== SPACA9 – Sperm acrosome-associated protein 9 in Homo sapiens ==

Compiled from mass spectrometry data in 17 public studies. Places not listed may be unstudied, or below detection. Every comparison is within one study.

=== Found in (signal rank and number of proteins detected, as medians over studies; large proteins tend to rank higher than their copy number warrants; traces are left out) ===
- sperm  no. 120 of 3300 (8 studies, middle half 95 to 200)
- semen  no. 230 of 1800 (1 study)
- lung airway cells  no. 290 of 1500 (1 study)
- sputum  no. 590 of 2600 (1 study)
- seminal plasma  no. 340 of 780 (1 study)
- air-liquid interface bronchial epithelial cultures (Homo sapiens with Rhinovirus C)  no. 610 of 1900 (1 study)
- small airway  no. 750 of 2600 (1 study)
- nasal epithelium ALI culture  no. 1400 of 4300 (1 study)
- nasal epithelium ALI culture (Homo sapiens with Severe acute respiratory syndrome coronavirus 2)  no. 1500 of 4300 (1 study)
- endometrium  no. 1500 of 4000 (1 study)
- appendix  no. 1100 of 2000 (1 study)
- honeycomb cyst airway  no. 1400 of 3500 (1 study)
- bronchoalveolar lavage fluid  no. 3000 of 4600 (1 study)

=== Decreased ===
- IFN-γ (48 h) vs no IFN-γ, both with negative control siRNA, in human NCI-H1944 lung adenocarcinoma cells: 1.5× (n=3)
- IFN-γ (24 h) vs no IFN-γ, both with PTP4A1 siRNA, in human NCI-H1944 lung adenocarcinoma cells: 1.4× (n=3)

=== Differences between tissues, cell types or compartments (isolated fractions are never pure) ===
- FOXJ1-positive vs FOXJ1-negative epithelium, in laser-microdissected epithelial cells from human fallopian tube lesions and high-grade serous carcinoma: 3× higher (n=25)